Protein abundance in mouse TC1 lung cancer cells (1 to 519 of 5715)

TC1 is a mouse tumour line derived from C57BL/6 lung epithelial cells that were transformed with the HPV16 E6 and E7 oncogenes and activated H-Ras. It is widely used as a syngeneic model for tumour immunology. Whole-cell lysates of unmodified cells and of cells with NAT10 disrupted by CRISPR guide RNA were analysed together. NAT10 is an acetyltransferase that places N4-acetylcytidine on RNA.

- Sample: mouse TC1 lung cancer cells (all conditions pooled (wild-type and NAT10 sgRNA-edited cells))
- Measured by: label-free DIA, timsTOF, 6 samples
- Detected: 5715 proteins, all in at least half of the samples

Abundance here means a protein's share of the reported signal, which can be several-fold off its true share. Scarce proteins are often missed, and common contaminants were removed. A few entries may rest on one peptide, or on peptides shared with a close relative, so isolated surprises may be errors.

| gene | amount (%) | detected in |
| --- | --- | --- |
| H2bc7/H2bc14/H2bc3/… | 1.8 | 6/6 |
| H3c1/H3c2 | 1.2 | 6/6 |
| Eef1a1 | 1.2 | 6/6 |
| H2ax | 0.98 | 5/6 |
| Actb | 0.96 | 6/6 |
| H4c1 | 0.92 | 6/6 |
| Lgals1 | 0.82 | 6/6 |
| Ppia | 0.76 | 6/6 |
| Ldha | 0.73 | 6/6 |
| Tuba4a | 0.56 | 6/6 |
| Trap1 | 0.49 | 6/6 |
| Pkm | 0.47 | 6/6 |
| Hspa8 | 0.47 | 6/6 |
| Rpl13 | 0.44 | 6/6 |
| Tubb6 | 0.44 | 6/6 |
| Rps27a | 0.42 | 6/6 |
| Hspa5 | 0.42 | 6/6 |
| H1-3 | 0.41 | 6/6 |
| Rpl27a | 0.41 | 6/6 |
| Nme1 | 0.41 | 6/6 |
| Acta2/Actg2 | 0.4 | 5/6 |
| H1-4 | 0.39 | 6/6 |
| Eno1 | 0.39 | 6/6 |
| Rpl32 | 0.39 | 6/6 |
| Tubb5 | 0.38 | 6/6 |
| Rpl8 | 0.37 | 6/6 |
| Hsp90ab1 | 0.37 | 6/6 |
| Pgk1 | 0.34 | 6/6 |
| Hnrnpa1 | 0.33 | 6/6 |
| Vim | 0.32 | 6/6 |
| Rpl18 | 0.32 | 6/6 |
| Mif | 0.31 | 6/6 |
| Eef2 | 0.3 | 6/6 |
| Rps18 | 0.3 | 6/6 |
| Rpl10 | 0.29 | 6/6 |
| Rps4x | 0.29 | 6/6 |
| Hsp90aa1 | 0.28 | 6/6 |
| Hsp90b1 | 0.27 | 6/6 |
| Ddx39b | 0.27 | 6/6 |
| Cfl1 | 0.26 | 6/6 |
| Pgam1 | 0.25 | 6/6 |
| Rpl6 | 0.25 | 6/6 |
| Eif4a1 | 0.25 | 6/6 |
| Aldoa | 0.25 | 6/6 |
| Rpl12 | 0.25 | 6/6 |
| Eef1g | 0.24 | 6/6 |
| Rpl27 | 0.24 | 6/6 |
| Nme1nme2 | 0.24 | 6/6 |
| Lgals3 | 0.24 | 6/6 |
| Tuba1a | 0.24 | 6/6 |
| Rps25 | 0.23 | 6/6 |
| Ncl | 0.23 | 6/6 |
| Rps14 | 0.23 | 6/6 |
| Rps16 | 0.22 | 6/6 |
| Hnrnpa2b1 | 0.22 | 6/6 |
| Rpl7 | 0.21 | 6/6 |
| Rps8 | 0.21 | 6/6 |
| Rpl35 | 0.21 | 6/6 |
| Hmga1 | 0.21 | 6/6 |
| Gapdh | 0.21 | 6/6 |
| Rps6 | 0.21 | 6/6 |
| Pdia3 | 0.21 | 6/6 |
| Hspd1 | 0.21 | 6/6 |
| Eif5a | 0.2 | 6/6 |
| Hmgb1 | 0.2 | 6/6 |
| Tubb4b | 0.2 | 6/6 |
| Rps3 | 0.2 | 6/6 |
| Prdx1 | 0.2 | 6/6 |
| Rps20 | 0.2 | 6/6 |
| Rpsa | 0.2 | 6/6 |
| Pfn1 | 0.2 | 6/6 |
| Rpl30 | 0.2 | 6/6 |
| Hnrnpa3 | 0.2 | 6/6 |
| Anxa5 | 0.2 | 6/6 |
| Rack1 | 0.2 | 6/6 |
| Cct8 | 0.2 | 6/6 |
| Rps11 | 0.2 | 6/6 |
| Rpl4 | 0.2 | 6/6 |
| Txn | 0.19 | 6/6 |
| Hspe1 | 0.19 | 6/6 |
| Rpl18a | 0.19 | 6/6 |
| Rpl29 | 0.19 | 6/6 |
| Slc25a5 | 0.19 | 6/6 |
| Tpi1 | 0.19 | 6/6 |
| Rpl14 | 0.19 | 6/6 |
| Ran | 0.18 | 6/6 |
| Phgdh | 0.18 | 6/6 |
| H1-5 | 0.18 | 6/6 |
| Rps13 | 0.18 | 6/6 |
| Eprs1 | 0.18 | 6/6 |
| Rps12 | 0.18 | 6/6 |
| Rpl17 | 0.17 | 6/6 |
| Rplp0 | 0.17 | 6/6 |
| Rpl10a | 0.17 | 6/6 |
| Fnbp1l | 0.17 | 6/6 |
| Npm1 | 0.17 | 6/6 |
| Lmna | 0.17 | 6/6 |
| Rpl21 | 0.17 | 6/6 |
| Rps3a | 0.17 | 6/6 |
| Calr | 0.17 | 6/6 |
| Pcbp1 | 0.17 | 6/6 |
| Rpl23 | 0.16 | 6/6 |
| Rps9 | 0.16 | 6/6 |
| Ywhah | 0.16 | 6/6 |
| Rpl7a | 0.16 | 6/6 |
| Serpinh1 | 0.16 | 6/6 |
| Eno3 | 0.16 | 6/6 |
| Rpl3 | 0.16 | 6/6 |
| Rps2 | 0.16 | 6/6 |
| H2az1/H2az2 | 0.16 | 6/6 |
| Rpl24 | 0.16 | 6/6 |
| Nckap1 | 0.16 | 6/6 |
| Bzw2 | 0.15 | 6/6 |
| Hnrnpab | 0.15 | 6/6 |
| Tkt | 0.15 | 6/6 |
| Rpl11 | 0.15 | 6/6 |
| Rps15a | 0.15 | 6/6 |
| Rps23 | 0.15 | 6/6 |
| Rpl15 | 0.15 | 6/6 |
| Ywhae | 0.15 | 6/6 |
| Myh9 | 0.14 | 6/6 |
| Rps15 | 0.14 | 6/6 |
| Arhgap1 | 0.14 | 6/6 |
| Pdia6 | 0.14 | 6/6 |
| Cycs | 0.14 | 6/6 |
| Hnrnpf | 0.14 | 6/6 |
| Rpl28 | 0.13 | 6/6 |
| Atp5f1b | 0.13 | 6/6 |
| Naca | 0.13 | 6/6 |
| Ybx1 | 0.13 | 6/6 |
| Rpl22 | 0.13 | 6/6 |
| Ccar1 | 0.13 | 6/6 |
| Rplp2 | 0.13 | 6/6 |
| Ywhaz | 0.13 | 6/6 |
| S100a6 | 0.13 | 6/6 |
| Hnrnpk | 0.13 | 6/6 |
| Psat1 | 0.13 | 6/6 |
| Prim2 | 0.13 | 6/6 |
| Hmgb2 | 0.13 | 6/6 |
| Pebp1 | 0.13 | 6/6 |
| Dock1 | 0.13 | 6/6 |
| Rpl19 | 0.13 | 6/6 |
| Cul5 | 0.13 | 6/6 |
| Rpl13a | 0.13 | 6/6 |
| Mdh2 | 0.12 | 6/6 |
| Cs | 0.12 | 6/6 |
| Ddx5 | 0.12 | 6/6 |
| Cct5 | 0.12 | 6/6 |
| Arhgdia | 0.12 | 6/6 |
| Rps17 | 0.12 | 6/6 |
| Pabpc1 | 0.12 | 6/6 |
| Rpl31 | 0.12 | 6/6 |
| Rpl39 | 0.12 | 6/6 |
| Gsto1 | 0.12 | 6/6 |
| Hnrnpu | 0.12 | 6/6 |
| Flna | 0.12 | 6/6 |
| Rpl36 | 0.12 | 6/6 |
| Msn | 0.12 | 6/6 |
| Cpsf1 | 0.12 | 6/6 |
| Slc25a3 | 0.12 | 6/6 |
| Vcp | 0.12 | 6/6 |
| P4hb | 0.12 | 6/6 |
| Tcp1 | 0.12 | 6/6 |
| Hspa9 | 0.11 | 6/6 |
| Rpl5 | 0.11 | 6/6 |
| Kpnb1 | 0.11 | 6/6 |
| Rps10 | 0.11 | 6/6 |
| Set | 0.11 | 6/6 |
| Fbl | 0.11 | 6/6 |
| Eef1b | 0.11 | 6/6 |
| Pcbp2 | 0.11 | 6/6 |
| Rcc2 | 0.11 | 6/6 |
| Rab10 | 0.11 | 6/6 |
| Pa2g4 | 0.11 | 6/6 |
| Stip1 | 0.11 | 6/6 |
| Shmt2 | 0.11 | 6/6 |
| Rpl23a | 0.11 | 6/6 |
| Arf5 | 0.11 | 6/6 |
| Gstt3 | 0.11 | 5/6 |
| Got2 | 0.11 | 6/6 |
| Rab21 | 0.11 | 6/6 |
| Atp5f1a | 0.11 | 6/6 |
| Rhoa | 0.11 | 6/6 |
| Akr1b1 | 0.11 | 6/6 |
| Eif2b1 | 0.11 | 6/6 |
| Tubal3 | 0.11 | 6/6 |
| Hspa4 | 0.11 | 6/6 |
| Rab5c | 0.11 | 6/6 |
| Rps19 | 0.1 | 6/6 |
| Btf3 | 0.1 | 6/6 |
| Cct6a | 0.1 | 6/6 |
| Pcna | 0.1 | 6/6 |
| Gars1 | 0.1 | 6/6 |
| Tpm1 | 0.099 | 6/6 |
| Rps7 | 0.099 | 6/6 |
| Cct7 | 0.098 | 6/6 |
| Cct3 | 0.098 | 6/6 |
| Rps27 | 0.097 | 6/6 |
| Rpl26 | 0.097 | 6/6 |
| Mybbp1a | 0.097 | 6/6 |
| Atic | 0.096 | 6/6 |
| Rps24 | 0.095 | 6/6 |
| Efhd2 | 0.095 | 6/6 |
| Rpl37a | 0.094 | 6/6 |
| Srm | 0.094 | 6/6 |
| Ppib | 0.093 | 6/6 |
| Hnrnph1 | 0.093 | 6/6 |
| Pop1 | 0.093 | 6/6 |
| Dnttip2 | 0.092 | 6/6 |
| Canx | 0.092 | 6/6 |
| Glo1 | 0.088 | 6/6 |
| Prdx6 | 0.088 | 6/6 |
| Slc25a4 | 0.088 | 6/6 |
| Rps21 | 0.088 | 6/6 |
| Ptbp1 | 0.088 | 6/6 |
| Ppid | 0.087 | 6/6 |
| Ahcy | 0.087 | 6/6 |
| Rpl34 | 0.086 | 6/6 |
| Tagln2 | 0.086 | 6/6 |
| Tpt1 | 0.085 | 6/6 |
| Flnb | 0.085 | 6/6 |
| Psmc4 | 0.085 | 6/6 |
| Syncrip | 0.085 | 6/6 |
| Anxa2 | 0.085 | 6/6 |
| Actn4 | 0.085 | 6/6 |
| Acin1 | 0.084 | 6/6 |
| Nup98 | 0.083 | 6/6 |
| Cct4 | 0.083 | 6/6 |
| Psma4 | 0.082 | 6/6 |
| B2m | 0.082 | 6/6 |
| Rtn4 | 0.081 | 6/6 |
| Esd | 0.081 | 6/6 |
| Pabpc4 | 0.08 | 6/6 |
| Parva | 0.08 | 6/6 |
| Snrpd1 | 0.08 | 6/6 |
| Rab14 | 0.08 | 6/6 |
| Rbbp7 | 0.078 | 6/6 |
| Lrrc59 | 0.078 | 6/6 |
| Cct2 | 0.078 | 6/6 |
| Rpl38 | 0.078 | 6/6 |
| Gpi | 0.077 | 6/6 |
| Psph | 0.076 | 6/6 |
| Puf60 | 0.076 | 6/6 |
| Aars1 | 0.076 | 6/6 |
| Rpl35a | 0.076 | 6/6 |
| Arf2 | 0.076 | 6/6 |
| Fscn1 | 0.076 | 6/6 |
| Paics | 0.076 | 6/6 |
| Etf1 | 0.076 | 6/6 |
| Rps26 | 0.075 | 6/6 |
| Ptges3 | 0.075 | 6/6 |
| Hspg2 | 0.075 | 6/6 |
| Eif2s3x | 0.075 | 6/6 |
| Elp4 | 0.074 | 6/6 |
| Srsf2 | 0.074 | 6/6 |
| Ube2n | 0.074 | 6/6 |
| Hat1 | 0.074 | 6/6 |
| Ube2i | 0.073 | 6/6 |
| Sars1 | 0.073 | 6/6 |
| Nap1l1 | 0.072 | 6/6 |
| Hnrnpl | 0.072 | 6/6 |
| Crabp1 | 0.072 | 6/6 |
| Prdx2 | 0.072 | 6/6 |
| Eif3a | 0.072 | 6/6 |
| Ptcd3 | 0.071 | 6/6 |
| Vars1 | 0.07 | 6/6 |
| Scamp2 | 0.07 | 6/6 |
| Has1 | 0.069 | 6/6 |
| Psma6 | 0.069 | 6/6 |
| Cltc | 0.069 | 6/6 |
| Aprt | 0.069 | 6/6 |
| Smurf1 | 0.069 | 6/6 |
| Actn1 | 0.068 | 6/6 |
| Pfkl | 0.068 | 6/6 |
| Anxa3 | 0.068 | 6/6 |
| Tpm3 | 0.067 | 6/6 |
| Hint1 | 0.067 | 6/6 |
| Clic1 | 0.067 | 6/6 |
| Noc3l | 0.067 | 6/6 |
| Psmd2 | 0.066 | 6/6 |
| Rps29 | 0.066 | 6/6 |
| Impdh2 | 0.065 | 6/6 |
| Ddx21 | 0.065 | 6/6 |
| Cap1 | 0.064 | 6/6 |
| Psip1 | 0.064 | 6/6 |
| Psmd13 | 0.064 | 6/6 |
| St13 | 0.064 | 6/6 |
| S100a10 | 0.064 | 6/6 |
| Ddost | 0.063 | 6/6 |
| Snrpb | 0.063 | 6/6 |
| Rbm3 | 0.063 | 6/6 |
| Ctif | 0.063 | 6/6 |
| Atp5pd | 0.063 | 6/6 |
| Hnrnpa0 | 0.062 | 6/6 |
| Tes | 0.062 | 6/6 |
| Baz1b | 0.062 | 6/6 |
| Psmb1 | 0.062 | 6/6 |
| Snrpd3 | 0.062 | 6/6 |
| Rps28 | 0.062 | 6/6 |
| Auh | 0.062 | 5/6 |
| Dhx9 | 0.062 | 6/6 |
| Rps5 | 0.061 | 6/6 |
| Mthfd1 | 0.061 | 6/6 |
| Vps26a | 0.061 | 6/6 |
| Prdx4 | 0.061 | 6/6 |
| Slc3a2 | 0.061 | 6/6 |
| Rpl9 | 0.061 | 6/6 |
| Cavin1 | 0.061 | 6/6 |
| Hnrnpc | 0.06 | 6/6 |
| Gdi2 | 0.06 | 6/6 |
| Elavl1 | 0.06 | 6/6 |
| Eif3b | 0.06 | 6/6 |
| Rars1 | 0.06 | 6/6 |
| P10404 | 0.059 | 6/6 |
| Atp5mf | 0.058 | 6/6 |
| Tpm4 | 0.058 | 6/6 |
| Cavin2 | 0.058 | 6/6 |
| Cad | 0.058 | 6/6 |
| Eif2s1 | 0.058 | 6/6 |
| Psma7 | 0.057 | 6/6 |
| Rac1 | 0.056 | 6/6 |
| Abcb1b | 0.056 | 6/6 |
| Fkbp1a | 0.056 | 6/6 |
| Pdia4 | 0.056 | 6/6 |
| Eif3i | 0.056 | 6/6 |
| Srsf1 | 0.056 | 6/6 |
| Ube2d3 | 0.056 | 6/6 |
| Idh2 | 0.056 | 6/6 |
| Tln1 | 0.055 | 6/6 |
| H1-0 | 0.055 | 6/6 |
| Hsd17b12 | 0.055 | 6/6 |
| Srsf6 | 0.055 | 6/6 |
| C1qbp | 0.055 | 6/6 |
| Eef1d | 0.055 | 6/6 |
| Kars1 | 0.055 | 6/6 |
| Mdh1 | 0.054 | 6/6 |
| Rpn1 | 0.054 | 6/6 |
| Flnc | 0.054 | 6/6 |
| Txndc12 | 0.054 | 6/6 |
| Abce1 | 0.054 | 6/6 |
| Dnaja1 | 0.054 | 6/6 |
| Ddx3x | 0.054 | 6/6 |
| Psma1 | 0.054 | 6/6 |
| Anp32b | 0.053 | 6/6 |
| Psmc2 | 0.053 | 6/6 |
| Tars1 | 0.053 | 6/6 |
| Eftud2 | 0.053 | 6/6 |
| Cse1l | 0.053 | 6/6 |
| Ctps1 | 0.053 | 6/6 |
| Fkbp3 | 0.053 | 6/6 |
| Psma3 | 0.053 | 6/6 |
| Api5 | 0.052 | 6/6 |
| Nudc | 0.052 | 6/6 |
| Prmt1 | 0.052 | 6/6 |
| Rab7a | 0.052 | 6/6 |
| Park7 | 0.052 | 6/6 |
| Acp1 | 0.052 | 6/6 |
| Plec | 0.052 | 6/6 |
| Ppp2r1a | 0.051 | 6/6 |
| Uba1 | 0.051 | 6/6 |
| Ppat | 0.051 | 6/6 |
| Fasn | 0.051 | 6/6 |
| Vdac2 | 0.051 | 6/6 |
| Nop56 | 0.051 | 6/6 |
| Csnk2b | 0.051 | 6/6 |
| Nedd8 | 0.05 | 6/6 |
| Dstn | 0.05 | 6/6 |
| Ppp1ca | 0.05 | 6/6 |
| Hnrnpd | 0.05 | 6/6 |
| Eif3d | 0.05 | 6/6 |
| Eif4g1 | 0.05 | 6/6 |
| Phb2 | 0.05 | 6/6 |
| Phb1 | 0.05 | 6/6 |
| Sun2 | 0.05 | 6/6 |
| Dhx33 | 0.05 | 6/6 |
| Eif3f | 0.049 | 6/6 |
| Clk3 | 0.049 | 6/6 |
| Ugdh | 0.049 | 6/6 |
| Alyref | 0.049 | 6/6 |
| Usp24 | 0.049 | 6/6 |
| Ube2v2 | 0.049 | 6/6 |
| Vat1 | 0.049 | 6/6 |
| G3bp1 | 0.049 | 6/6 |
| Rab1b | 0.048 | 6/6 |
| Enoph1 | 0.048 | 6/6 |
| Cyb5r3 | 0.048 | 6/6 |
| Hspa12b | 0.048 | 6/6 |
| Srsf3 | 0.048 | 6/6 |
| Arpc2 | 0.048 | 6/6 |
| Eif4a3 | 0.048 | 6/6 |
| Idh3a | 0.048 | 6/6 |
| Atp5po | 0.048 | 6/6 |
| Hyou1 | 0.048 | 6/6 |
| Timm13 | 0.047 | 6/6 |
| Hsph1 | 0.047 | 6/6 |
| Supt5h | 0.047 | 6/6 |
| Cdc42 | 0.047 | 6/6 |
| Got1 | 0.047 | 6/6 |
| Csnk2a1 | 0.047 | 6/6 |
| Taldo1 | 0.047 | 6/6 |
| Ak3 | 0.047 | 6/6 |
| Snrpg | 0.047 | 6/6 |
| Nars1 | 0.046 | 6/6 |
| Ddx18 | 0.046 | 6/6 |
| Anxa1 | 0.046 | 6/6 |
| Aimp1 | 0.046 | 6/6 |
| Ddb1 | 0.046 | 6/6 |
| Sfpq | 0.046 | 6/6 |
| Uqcrc2 | 0.046 | 6/6 |
| Gsr | 0.046 | 6/6 |
| Nap1l4 | 0.046 | 6/6 |
| Hnrnpm | 0.046 | 6/6 |
| Snd1 | 0.045 | 6/6 |
| S100a4 | 0.045 | 6/6 |
| Lars1 | 0.045 | 6/6 |
| Ppa1 | 0.045 | 6/6 |
| Ssb | 0.045 | 6/6 |
| Iars1 | 0.045 | 6/6 |
| Rps27l | 0.045 | 6/6 |
| Asns | 0.045 | 6/6 |
| Dhx15 | 0.045 | 6/6 |
| Ganab | 0.045 | 6/6 |
| Nsf | 0.045 | 6/6 |
| Ovca2 | 0.045 | 6/6 |
| Gstp1 | 0.044 | 6/6 |
| Tra2b | 0.044 | 6/6 |
| Rad23b | 0.044 | 6/6 |
| Nop58 | 0.044 | 6/6 |
| Sar1a | 0.044 | 6/6 |
| Capg | 0.044 | 6/6 |
| Serbp1 | 0.044 | 6/6 |
| Hsd17b10 | 0.044 | 6/6 |
| Vmn1r214 | 0.044 | 4/6 |
| Lonp1 | 0.044 | 6/6 |
| Arpc1b | 0.044 | 6/6 |
| Ola1 | 0.043 | 6/6 |
| Fus | 0.043 | 6/6 |
| Snrpd2 | 0.043 | 6/6 |
| Nup160 | 0.043 | 6/6 |
| Pds5a | 0.043 | 6/6 |
| Ap1b1 | 0.043 | 6/6 |
| Ipo5 | 0.043 | 6/6 |
| U2af2 | 0.043 | 6/6 |
| G3bp2 | 0.043 | 6/6 |
| Lig1 | 0.043 | 6/6 |
| Ssrp1 | 0.043 | 6/6 |
| Rnh1 | 0.043 | 6/6 |
| Elob | 0.043 | 6/6 |
| Gnas | 0.043 | 6/6 |
| Pycr2 | 0.043 | 6/6 |
| Psmd11 | 0.043 | 6/6 |
| Ruvbl1 | 0.043 | 6/6 |
| Iqgap1 | 0.042 | 6/6 |
| Ppan | 0.042 | 6/6 |
| Prep | 0.042 | 6/6 |
| Ehd1 | 0.042 | 6/6 |
| Tpp2 | 0.042 | 6/6 |
| Pafah1b3 | 0.042 | 6/6 |
| Selenoh | 0.042 | 6/6 |
| Prpf19 | 0.042 | 6/6 |
| Prps2 | 0.042 | 6/6 |
| Aldh18a1 | 0.042 | 6/6 |
| Gart | 0.042 | 6/6 |
| Vdac1 | 0.042 | 6/6 |
| Mat2b | 0.042 | 6/6 |
| Gls | 0.041 | 6/6 |
| Dlat | 0.041 | 6/6 |
| Fkbp4 | 0.041 | 6/6 |
| Sumo2 | 0.041 | 6/6 |
| Faf1 | 0.041 | 6/6 |
| Mtch2 | 0.041 | 6/6 |
| Fdps | 0.041 | 6/6 |
| Taf15 | 0.041 | 6/6 |
| Erh | 0.041 | 6/6 |
| Manf | 0.041 | 6/6 |
| Mthfd1l | 0.041 | 6/6 |
| Hdgf | 0.041 | 6/6 |
| Eif5 | 0.041 | 6/6 |
| Rasa1 | 0.041 | 6/6 |
| Pdcd6ip | 0.041 | 6/6 |
| Trim28 | 0.041 | 6/6 |
| Macroh2a1 | 0.041 | 6/6 |
| Cand1 | 0.04 | 6/6 |
| Cdc73 | 0.04 | 6/6 |
| Eif3c | 0.04 | 6/6 |
| Eif3e | 0.04 | 6/6 |
| Zpr1 | 0.04 | 6/6 |
| Khdrbs1 | 0.04 | 6/6 |
| Uap1l1 | 0.04 | 6/6 |
| Matr3 | 0.04 | 6/6 |
| Eif3j1/Eif3j2 | 0.04 | 6/6 |
| Nop2 | 0.039 | 6/6 |
| Ssr1 | 0.039 | 6/6 |
| Nono | 0.039 | 6/6 |
| Cox6c | 0.039 | 6/6 |
| Ppp2cb | 0.039 | 6/6 |
| Sf3b3 | 0.039 | 6/6 |
| Usp14 | 0.039 | 6/6 |
| Wars1 | 0.039 | 6/6 |
| Dbi | 0.039 | 6/6 |
| Mcm7 | 0.038 | 6/6 |
| Ruvbl2 | 0.038 | 6/6 |
| Acadl | 0.038 | 6/6 |
| Etfb | 0.038 | 6/6 |
| Anp32a | 0.038 | 6/6 |
| Pfkp | 0.038 | 6/6 |
| Sfxn3 | 0.038 | 6/6 |
| Pgd | 0.038 | 6/6 |
| Ssr4 | 0.038 | 6/6 |
| Rab18 | 0.038 | 6/6 |
| Mars1 | 0.038 | 6/6 |
| Ywhab | 0.037 | 6/6 |
| Wdr1 | 0.037 | 6/6 |
| Khsrp | 0.037 | 6/6 |
| Cyc1 | 0.037 | 6/6 |
| Srsf7 | 0.037 | 6/6 |
| Cdc27 | 0.037 | 6/6 |
| Psmc1 | 0.037 | 6/6 |
| Lamp1 | 0.037 | 6/6 |

The most abundant proteins are core histones, translation elongation factors and ribosomal proteins, chaperones such as Hspa8, Hsp90 and BiP, and cytoskeletal actin and tubulins. Glycolytic enzymes (Ldha, Pkm, Eno1, Pgk1, Aldoa, Pgam1) are also prominent, as expected for a fast-growing tumour line. Galectin-1 ranks unusually high.